== LATS2 (Serine/threonine-protein kinase LATS2) in Homo sapiens ==

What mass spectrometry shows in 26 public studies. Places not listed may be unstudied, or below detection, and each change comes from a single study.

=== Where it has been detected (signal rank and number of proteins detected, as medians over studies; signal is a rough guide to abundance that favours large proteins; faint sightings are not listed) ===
dermal fibroblasts  #3800 of 7500 (2 studies, 2100 to 5600)
germinal vesicle oocytes  #3900 of 6000 (1 study)
HFFF2 cells (Homo sapiens with Human betaherpesvirus 5)  #4400 of 6800 (1 study)
HFFF2 cells  #4500 of 6700 (1 study)
induced pluripotent stem cells  #5500 of 8000 (1 study)

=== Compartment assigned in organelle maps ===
cytosol  NCI-H2009 cells
centrosome  HEK293 cells

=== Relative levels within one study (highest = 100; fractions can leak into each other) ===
CAL-51 cells 100, MCF7 cells 75, BT-20 cells 71, SUM149PT cells 70, down to T47D cells 52
NALL-1 cells 100, MOLT-16 cells 48, TALL-104 cells 48, MOLT-17 cells 40, down to MN-60 cells 11

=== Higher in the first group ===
covalent PIN1 inhibitor CL41 vs DMSO — cultured human cells — 1.4x (n=2)
covalent PIN1 inhibitor CL71 vs DMSO — cultured human cells — 1.4x (n=2)
elesclomol with CuCl2 vs vehicle (DMSO) — human HT-1080 fibrosarcoma cells — 1.7x (n=3)

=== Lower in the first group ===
Torin vs DMSO — cultured human cells (FamC set) — 1.4x (n=4)
Inflachromene (5 days) vs untreated — proliferative early-passage human IMR90 lung fibroblasts — 2.1x (n=3)
iPSC 201B7 vs parental dermal fibroblasts — human induced pluripotent stem cells 201B7 vs human dermal fibroblasts HDF1388 in culture — 2.7x (n=3)
large cell neuroendocrine carcinoma vs adenocarcinoma — early-stage non-small cell lung cancer tumours — 1.3x (n=10)
25% cell-free amniotic fluid vs none, both with TGFb — human LX2 hepatic stellate cells — 1.6x (n=3)
5 uM brequinar (24 h) vs DMSO — human PaTu-8988T pancreatic cancer cells — 2.4x (n=3)

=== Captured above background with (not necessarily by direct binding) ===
MYC-BioID2-WWTR1 (TAZ) pull-down vs empty MYC-BioID2 pull-down — streptavidin pull-downs from primary human cardiac fibroblasts expressing BioID2 constructs — quantified only in TAZ bait (n=2)
PRICKLE2 miniTurboID vs miniTurboID alone — streptavidin pull-downs of biotinylated proteins from human HEK293 T-REx cells expressing miniTurboID-V5 — 3.8x (n=5)
BirA-alpha-catenin pull-down vs BirA empty vector — streptavidin pull-downs from human HLF hepatocellular carcinoma cells expressing doxycycline-induced BirA-tagged proteins — quantified only in BirA-CTNNA1 (n=3)
BirA-YAP pull-down vs BirA empty — streptavidin BioID pull-downs from human LX-2 hepatic stellate cells — quantified only in BirA-YAP (n=3)
BirA-TAZ pull-down vs BirA empty — streptavidin BioID pull-downs from human LX-2 hepatic stellate cells — quantified only in BirA-TAZ (n=3)

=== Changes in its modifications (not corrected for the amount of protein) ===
S342 phosphorylation (Q9NRM7): 10% serum (10 min) vs untreated — human HaCaT cells — 5x lower (n=4)
S342 phosphorylation (Q9NRM7): 10% serum (10 min) vs untreated — human HepG2 cells — 4x lower (n=4)
S380 phosphorylation (Q9NRM7): CRP-XL (10 µg/ml, 5 min) vs resting — washed blood platelets from healthy adult volunteers — 4.1x higher (n=5)
S576 phosphorylation (Q9NRM7): cisplatin for 24 h vs untreated, V5-CT45 cells — human OVCAR5 ovarian cancer cells — 2.8x lower (n=4)
S576 phosphorylation (Q9NRM7): LB-100 (4 µM, 12 h) vs untreated — human SW-480 colorectal adenocarcinoma cells — 1.7x higher (n=4)
T1026 phosphorylation (Q9NRM7): 30 min anti-IgM stimulation vs unstimulated, both with DMSO solvent — human BL-2 Burkitt lymphoma cells — 3x higher (n=2)
T406 phosphorylation (Q9NRM7): DYRK1B-SFB overexpression (doxycycline, 36 h) vs DYRK1B control line — human RPE1 epithelial cells — 1.3x lower (n=2)